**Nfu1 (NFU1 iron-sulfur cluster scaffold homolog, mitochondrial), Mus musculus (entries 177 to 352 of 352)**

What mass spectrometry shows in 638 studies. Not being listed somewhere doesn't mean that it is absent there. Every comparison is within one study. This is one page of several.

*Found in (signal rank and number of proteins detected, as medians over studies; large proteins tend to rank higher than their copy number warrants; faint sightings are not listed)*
- AML12 cells — rank 2100 of 4100 (3 studies, 780 to 2100)
- 1-cell embryo — rank 1600 of 2500 (1 study)
- MutuDC cells — rank 2600 of 6400 (1 study)
- embryo — rank 2400 of 5400 (2 studies, 1700 to 3100)
- immortalized macrophages — rank 2300 of 4900 (1 study)
- skin fibroblasts — rank 2400 of 5400 (1 study)
- iKras PDAC cells — rank 2400 of 5100 (1 study)
- pre-B cells — rank 1800 of 3000 (2 studies, 1700 to 1900)
- kidney glomerulus — rank 3100 of 8800 (1 study)
- glomerulus — rank 2400 of 5100 (4 studies, 1900 to 3700)
- cortico-hippocampal neurons — rank 2100 of 3800 (1 study)
- glomeruli — rank 3300 of 9700 (1 study)
- colon epithelium (Mus musculus with Citrobacter rodentium) — rank 2700 of 6300 (1 study)
- quadriceps muscle — rank 1900 of 3100 (3 studies, 960 to 2100)
- bone marrow monocytes — rank 2200 of 4100 (1 study)
- forebrain — rank 3000 of 7600 (1 study)
- Hoxb8-derived neutrophils — rank 2200 of 3900 (1 study)
- bone marrow-derived dendritic cells (Mus musculus with Murine coronavirus) — rank 1800 of 2600 (1 study)
- pancreas — rank 3000 of 7400 (2 studies, 2700 to 3300)
- RAW264.7 cells (Mus musculus with Streptococcus suis) — rank 1900 of 2800 (1 study)
- peritoneal mast cells — rank 2400 of 4700 (1 study)
- preosteoclasts — rank 2600 of 5600 (1 study)
- B16 cells — rank 2600 of 5600 (1 study)
- late 1-cell embryo — rank 2600 of 5200 (2 studies, 2200 to 3000)
- AML cells — rank 2700 of 5600 (1 study)
- sperm — rank 2300 of 4200 (3 studies, 1700 to 2800)
- MII oocytes — rank 2600 of 5200 (2 studies, 2300 to 2900)
- neural stem cells — rank 2300 of 4000 (3 studies, 2200 to 3200)
- colon epithelial cells — rank 2500 of 4700 (5 studies, 1400 to 4600)
- head — rank 2800 of 5800 (1 study)
- N9 microglia — rank 3000 of 6300 (1 study)
- somites — rank 3200 of 7500 (1 study)
- thalamus — rank 3500 of 8800 (1 study)
- spinal cord stem cell cultures — rank 3300 of 7700 (1 study)
- E0771 cells — rank 3000 of 6000 (1 study)
- pericytes — rank 2700 of 5000 (1 study)
- spinal cord neural stem cells — rank 2800 of 5400 (1 study)
- sciatic nerve — rank 3200 of 6700 (4 studies, 2000 to 3800)
- blood basophils — rank 2400 of 3700 (1 study)
- neocortex — rank 2800 of 5100 (1 study)
- intestinal crypts — rank 2500 of 4100 (1 study)
- gastric epithelial cells — rank 2600 of 4400 (1 study)
- dentate gyrus granule cell layer — rank 2400 of 3700 (1 study)
- anterior presomitic mesoderm — rank 3500 of 7500 (1 study)
- circle of Willis — rank 2500 of 4000 (1 study)
- lung tumor — rank 3000 of 5500 (1 study)
- Th2 cells — rank 3500 of 7200 (2 studies, 3400 to 3600)
- Th17 cells — rank 2800 of 4600 (2 studies, 2100 to 3500)
- back skin — rank 2500 of 3600 (1 study)
- CLU177 cells — rank 2700 of 4100 (1 study)
- lineage-negative bone marrow cells — rank 2700 of 4000 (1 study)
- T-cell blasts — rank 2800 of 4100 (1 study)
- natural killer cells — rank 3000 of 4600 (1 study)
- Paneth cells — rank 3000 of 4600 (1 study)
- B16-F10 cells — rank 3800 of 7400 (1 study)
- retinal progenitor cells — rank 3000 of 4700 (1 study)
- spinal cord macrophages — rank 4100 of 8400 (1 study)
- posterior presomitic mesoderm — rank 3800 of 7400 (1 study)
- proximal colon — rank 3400 of 5900 (1 study)
- distal colon — rank 3500 of 6000 (1 study)
- Paneth cells (Mus musculus with Salmonella enterica) — rank 3100 of 4600 (1 study)
- B cells — rank 3500 of 6000 (1 study)
- cortical neurons (Mus musculus with West Nile virus) — rank 3200 of 4800 (1 study)
- colon (Mus musculus with Citrobacter rodentium) — rank 3200 of 4700 (1 study)
- paw skin — rank 3900 of 6900 (2 studies, 3700 to 4000)
- ileum — rank 3600 of 6100 (1 study)
- MEF cells — rank 3400 of 5100 (1 study)
- visceral adipose tissue — rank 4900 of 8700 (1 study)
- cortical astrocytes — rank 4300 of 6500 (1 study)
- liver sinusoidal endothelial cells — rank 4300 of 6500 (1 study)
- subcutaneous adipose tissue — rank 5100 of 8700 (1 study)

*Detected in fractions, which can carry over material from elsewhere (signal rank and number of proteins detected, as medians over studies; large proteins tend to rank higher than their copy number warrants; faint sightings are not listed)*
- hepatic stellate cells, membranes — rank 180 of 3900 (1 study)
- small intestinal epithelial cells, membranes — rank 270 of 6400 (1 study)
- brown adipocytes, mitochondria — rank 320 of 3200 (1 study)
- mesothelial cells, membranes — rank 460 of 6000 (1 study)
- bone marrow, membranes — rank 720 of 8500 (1 study)
- brown adipose tissue, mitochondria — rank 440 of 2900 (2 studies, 230 to 660)
- kidney, nuclear extract — rank 710 of 7200 (1 study)
- heart, mitochondria — rank 340 of 1500 (4 studies, 160 to 540)
- kidney tubular epithelial cells, mitochondria — rank 370 of 1400 (1 study)
- primary hepatocytes, culture medium — rank 660 of 2900 (1 study)
- brain, mitochondria — rank 650 of 2400 (3 studies, 470 to 820)
- GT1-7 cells, mitochondria — rank 920 of 3400 (1 study)
- stem cells, chromatin — rank 1100 of 4300 (1 study)
- gonadal white adipocytes, culture medium — rank 1500 of 6900 (1 study)
- cortical neuron soma, soma — rank 1400 of 5800 (1 study)
- heart, membranes — rank 1400 of 4900 (1 study)
- hippocampus, synaptosomes — rank 1700 of 6600 (2 studies, 1200 to 2100)
- liver, nuclear extract — rank 1700 of 6500 (1 study)
- C2C12 cells, cytoplasm — rank 1800 of 6900 (1 study)
- lung, nuclear extract — rank 1900 of 7400 (1 study)

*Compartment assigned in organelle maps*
- mitochondrion — cortical neurons, liver, E14TG2a cells

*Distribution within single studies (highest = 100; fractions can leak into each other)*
- heart mitochondria 100, brown adipose tissue mitochondria 88, kidney mitochondria 54, liver mitochondria 47
- right ventricle 100, left ventricle 93, right atrium 48, left atrium 47
- kidney 100, lung 81, spleen 32, thymus 29
- BV-2 cells 100, microglia 20, cultured microglia 4
- heart 100, liver 39, kidney 30, skeletal muscle 27, down to small intestine 3
- dorsal root ganglion 100, dorsal spinal cord 92, sciatic nerve 51, paw skin 36
- fractions of 4T1 cells: motile vesicles 100, blebbisomes 49, 2800 g pellet 10, large extracellular vesicles 4, down to small extracellular vesicles 1

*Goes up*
- activated vs naive — primary B cells from mouse lymph nodes — 3.2× (n=3)
- anti-CD40 (40 h) vs naive — B cells purified from lymph nodes of adult C57BL/6 mice — 1.9× (n=3)
- anti-CD40 + IL-4 (40 h) vs naive — B cells purified from lymph nodes of adult C57BL/6 mice — 2× (n=3)
- anti-IgM (40 h) vs naive — B cells purified from lymph nodes of adult C57BL/6 mice — 2.7× (n=3)
- anti-IgM + anti-CD40 (40 h) vs naive — B cells purified from lymph nodes of adult C57BL/6 mice — 3× (n=3); this study has 2 more such comparisons
- blastocyst vs full-grown oocyte — blastocysts from C57BL/6J female x PWK/PhJ male mice, cultured in vitro from 8-cell embryos vs full-grown oocytes of C57BL/6J female mice — 1.6× (n=2)
- 12 weeks high-fat diet vs chow diet, in wild type — brown adipose tissue of mice — 1.6× (n=4)
- insulin (10 nM, 6 h) vs untreated — conditioned serum-free medium of differentiated C2C12 myotubes — 2.5× (n=5)
- CD3/CD28 activation for 48 h vs non-stimulated, empty vector — primary CD4+ T cells from mice transduced with an empty vector — 1.5× (n=4)
- CYLD-deficient vs wild-type, day 3 of reprogramming — mouse embryonic fibroblasts and early iPSC colonies during reprogramming with Yamanaka factors — 2.2× (n=3)
- CYLD-deficient vs wild-type, day 4 of reprogramming — mouse embryonic fibroblasts and early iPSC colonies during reprogramming with Yamanaka factors — 1.9× (n=3)
- Clpp knockout vs control, both with non-targeting siRNA — immortalized mouse embryonic fibroblasts — 2× (n=3)
- Lonp1 siRNA knockdown (48 h) vs non-targeting siRNA — immortalized mouse embryonic fibroblasts — 1.5× (n=3)
- Clpp knockout plus Lonp1 knockdown vs control — immortalized mouse embryonic fibroblasts — 2.6× (n=3)
- COX10 knockout vs wild type — gastrocnemius muscle of adult male mice — 2.8× (n=3)
- Ssbp1 knockout vs control — ultrapure mitochondria isolated from hearts of 11-week-old mice — 1.8× (n=5)
- Ssbp1 knockout vs control — ultrapure mitochondria isolated from hearts of 17-week-old mice — 1.9× (n=5)
- heterozygous Chchd10 mutant knock-in vs wild type — heart tissue of mice — 1.7× (n=4)
- Polrmt knockout vs control — Percoll-purified mitochondria from hearts of mice — 1.9× (n=9)
- Tfam knockout vs control — Percoll-purified mitochondria from hearts of mice — 1.8× (n=2)
- Lrpprc knockout vs control — Percoll-purified mitochondria from hearts of mice — 1.5× (n=3)
- Twnk knockout vs control — Percoll-purified mitochondria from hearts of mice — 1.7× (n=3)
- Lrpprc knockout vs control at 7 weeks of age — Percoll-purified mitochondria from hearts of mice — 1.6× (n=4)
- 4 weeks vs 1 week of age — kidney of C57BL/6J mice — 1.9× (n=10)
- DEN-induced tumor vs saline-treated liver — mitochondria isolated from liver of adult C3H/HeJ mice — 1.5× (n=8)
- IMT vs vehicle, both on a chow diet — ultrapure mitochondria isolated from liver of adult male C57BL/6N mice on a chow diet — 1.5× (n=3)
- liver-specific Lonp1 knockout vs wild type — liver of mice — 3.4× (n=3)
- IL-4 vs untreated — cultured primary mouse mast cells — 1.6× (n=4)
- IgE and IL-4 vs untreated — cultured primary mouse mast cells — 1.7× (n=4)
- 24 h activation with anti-CD3/CD28 vs resting, young mice — naive CD4+ T cells purified from spleens of mice — 1.6× (n=3)
- overfeeding-induced obesity vs ad libitum obesity — conditioned medium from ex vivo cultured perigonadal adipose tissue of adult male C57BL/6J mice — 1.6× (n=5)
- Mfn2 knockout vs control, at 8 weeks — YFP-high sorted Purkinje neurons of mice — 1.8× (n=3)
- early pachytene vs zygotene spermatocytes — sorted male germ cells from mouse testis — 1.5× (n=3)
- cold (5 °C) vs thermoneutral (30 °C), 3 weeks — subcutaneous white adipose tissue of male C57BL/6J mice — 2.8× (n=5)
- Mov10l1 conditional knockout vs littermate control — testes of adult mice — 3.1× (n=5)
- 5% protein vs 20% protein diet, both high-carbohydrate, wild type — white adipose tissue of mice — 2.2× (n=4)

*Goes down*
- Psme3 siRNA vs control luciferase siRNA — mouse C2C12 myoblast cells — 1.5× (n=2)
- Zbed6 knockout vs wild type — C2C12 mouse myoblast cells — 1.5×
- Usp30 knockout vs wild type, IL-2 maintained — in vitro activated cytotoxic T lymphocytes from mouse, maintained in IL-2 — 2.1× (n=4)
- Usp30 knockout vs wild type, both restimulated with anti-CD3 for 4.5 h — in vitro activated cytotoxic T lymphocytes from mouse, maintained in IL-2 — 2.1× (n=4)
- Usp30 knockout vs wild type, both restimulated with anti-CD3 for 4.5 h plus cycloheximide — in vitro activated cytotoxic T lymphocytes from mouse, maintained in IL-2 — 1.9× (n=4)
- 48 h of epiblast-like cell induction vs untreated — mouse embryonic stem cells (E14TG2a) differentiated towards epiblast-like cells — 1.7× (n=4)
- serum/LIF steady state vs 2iL ground state — mouse E14Tg2a embryonic stem cells — 1.8× (n=3)
- epiblast-like cells (48 h differentiation) vs naive embryonic stem cells, both wild type — epiblast-like cells differentiated for 48 h from mouse J1 embryonic stem cells vs naive mouse J1 embryonic stem cells cultured in 2i/LIF — 2× (n=3)
- 48 h vs 0 h — mouse embryonic stem cell-derived gastruloids — 1.8× (n=3)
- 72 h vs 0 h — mouse embryonic stem cell-derived gastruloids — 1.7× (n=3)
- medium from Atg7 knockout adipocytes vs medium from wild type adipocytes, both on high-fat diet — medium conditioned for 24 h by gonadal white adipose tissue adipocytes from high-fat-diet-fed mice — 1.6× (n=4)
- desmin knock-out vs wild type — left ventricular cardiac tissue of six-month-old mice — 1.5× (n=5)
- day 4 neutrophils vs day 0 progenitors, control cells — neutrophils differentiated from mouse Hoxb8 cells for 4 days vs mouse Hoxb8 cell-derived progenitors, before differentiation — 1.7× (n=3)
- Pam3CSK4 priming then transfected lipid IVa vs untreated — immortalized bone-marrow-derived macrophages from mice — 2.4× (n=3)
- unilateral ureteral obstruction vs sham operation — kidney of adult mice — 1.8× (n=5)
- SEKI melanoma xenograft cachexia vs tumour-free controls, males — liver of BALB/c nude mice — 1.3× (n=2)
- 450 mOsm/l medium vs 350 mOsm/l control, both at 37 °C — quiescent primary lung fibroblasts from mice, grown to confluence in culture — 1.4× (n=2)
- poly(I:C) (10 µg/ml, 24 h) vs untrained — macrophages differentiated in culture from mouse Hoxb8 progenitors with M-CSF — 1.7× (n=4)
- low arginine vs normal arginine medium, both with DMSO — mouse MBEC4 brain microvascular endothelial cells — 1.8× (n=3)
- low arginine vs normal arginine medium, both with GCN2iB — mouse MBEC4 brain microvascular endothelial cells — 1.7× (n=3)
- cycloheximide vs control — mouse NIH/3T3 fibroblasts — 1.7× (n=4)
- postnatal day 5 vs day 2 — oocytes isolated from mouse ovaries — 1.8× (n=6)
- postnatal day 10 vs day 5 — oocytes isolated from mouse ovaries — 1.6× (n=6)
- cerulein-induced acute pancreatitis vs sham — pancreas of mice — 1.5× (n=6)
- Pkp2 conditional knockout vs control — right ventricle of mice — 1.4× (n=5)
- round spermatids vs late diplotene spermatocytes — sorted male germ cells from mouse testis — 1.8× (n=3)

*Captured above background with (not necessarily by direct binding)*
- Twinkle-APEX2 vs empty vector — APEX2 proximity-labelling streptavidin pull-downs from mouse C2C12 myoblasts — quantified only in Twinkle-APEX2 (n=3)
- Twinkle-K320E-APEX2 vs empty vector — APEX2 proximity-labelling streptavidin pull-downs from mouse C2C12 myoblasts — quantified only in K320E-APEX2 (n=3)
- TBK1 pull-down vs GFP alone — affinity pull-downs from cultured mouse cells — 2.8× (n=8)
- TUBA4A pull-down vs GFP alone — affinity pull-downs from cultured mouse cells — 2.8× (n=8)

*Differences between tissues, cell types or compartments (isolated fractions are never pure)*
- MoVes vs small EVs — extracellular vesicles from mouse 4T1 breast cancer cells — 580× higher (n=3)
- MoVes vs large EVs — extracellular vesicles from mouse 4T1 breast cancer cells — 24× higher (n=3)
- kidney vs liver, ZT4 — Mus musculus nuclear extract — 2.8× higher (n=3)
- kidney vs liver, ZT7 — Mus musculus nuclear extract — 4× higher (n=3)
- left atrium vs left ventricle — heart tissue of mice — 1.8× lower (n=3)
- liver vs heart — Mus musculus mitochondria — 2.1× lower (n=5)
- lung vs liver, ZT7 — Mus musculus nuclear extract — 1.6× higher (n=3)
- nucleus vs whole cell input — mouse neural stem cells — 2× lower (n=4)
- outer nuclear layer vs photoreceptor segments, in control mice — Mus musculus — 3.5× lower (n=6)
- right atrium vs right ventricle — heart tissue of mice — 2× lower (n=3)
- epithelial cell-enriched fraction vs whole jejunum tissue — Mus musculus — 1.6× higher (n=9)